**bys (Bystin) in Drosophila melanogaster**

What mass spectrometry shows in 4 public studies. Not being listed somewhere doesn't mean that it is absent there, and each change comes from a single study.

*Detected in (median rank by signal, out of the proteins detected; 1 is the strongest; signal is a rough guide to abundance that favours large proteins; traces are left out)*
• S2R+ cells: no. 2000 of 4200 (1 study)
• prepupa: no. 4100 of 6900 (1 study)

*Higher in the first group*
• wing imaginal discs of third-instar larvae of Drosophila melanogaster | RpS3 heterozygous mutant vs wild type | 1.8-fold (n=3)

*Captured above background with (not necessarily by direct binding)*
• NeutrAvidin pull-downs of biotinylated proteins from fat body of Drosophila melanogaster larvae 6 h after wing imaginal disc ablation | cytosolic V5-TurboID vs lacZ without TurboID | quantified only in cytosolic V5-TurboID (n=3)
• NeutrAvidin pull-downs of biotinylated proteins from fat body of non-ablated Drosophila melanogaster larvae, sampled at the 0 h time point | cytosolic V5-TurboID vs lacZ without TurboID | quantified only in cytosolic V5-TurboID (n=3)